**fdoI – Formate dehydrogenase, cytochrome b556(fdo) subunit, Escherichia coli**

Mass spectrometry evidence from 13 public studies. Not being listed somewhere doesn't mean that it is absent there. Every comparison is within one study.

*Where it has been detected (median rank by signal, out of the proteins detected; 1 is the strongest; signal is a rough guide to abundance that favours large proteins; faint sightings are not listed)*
- cultured cells	#1200 of 2100 (10 studies, middle half 790 to 1500)
- biofilm	#1700 of 2600 (1 study)

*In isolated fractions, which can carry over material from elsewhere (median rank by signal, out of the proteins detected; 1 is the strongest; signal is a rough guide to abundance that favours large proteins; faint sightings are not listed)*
- cultured cells, membrane vesicles, gradient fraction 3	#440 of 1600 (1 study)
- cultured cells, membrane vesicles, gradient fraction 4	#520 of 2000 (1 study)

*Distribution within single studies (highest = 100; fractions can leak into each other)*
- fractions of cultured cells: membrane vesicles, gradient fraction 4 100, membrane vesicles, gradient fraction 3 97, membrane vesicles, gradient fraction 2 79, membrane vesicles, gradient fraction 5 76, down to membrane vesicles 31

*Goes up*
- 5x rnpA49 amplification vs rnpA49 parent, both at 30 C — Escherichia coli K-12 MG1655 cultures — 1.7x (n=2)
- 5x rnpA49 amplification vs rnpA49 parent, both at 40 C — Escherichia coli K-12 MG1655 cultures — 1.6x (n=2)

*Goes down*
- nitroxoline-resistant mutant M1 vs wild type — Escherichia coli ATCC 25922 grown to early stationary phase in Mueller-Hinton broth — 1.9x (n=4)
- nitroxoline-resistant mutant M7 vs wild type — Escherichia coli ATCC 25922 grown to early stationary phase in Mueller-Hinton broth — 2.4x (n=4)
- tolC ybjP double deletion vs wild type, stationary phase — Escherichia coli BW25113 cells grown in Mueller Hinton broth, stationary phase — 2x (n=3)